**Cricetulus griseus Txnl1, Thioredoxin-like protein 1**

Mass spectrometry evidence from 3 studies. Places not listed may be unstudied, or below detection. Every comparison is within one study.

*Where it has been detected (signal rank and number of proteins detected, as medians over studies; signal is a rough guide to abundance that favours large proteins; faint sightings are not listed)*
  CHO cells; rank 240 of 1100 (1 study)
  V79 cells; rank 380 of 2200 (1 study)

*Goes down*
  day 7 vs day 3 of fed-batch cultivation [CHO-K1 cells from 2 L bioreactor fed-batch cultivations]: 1.8× (n=3)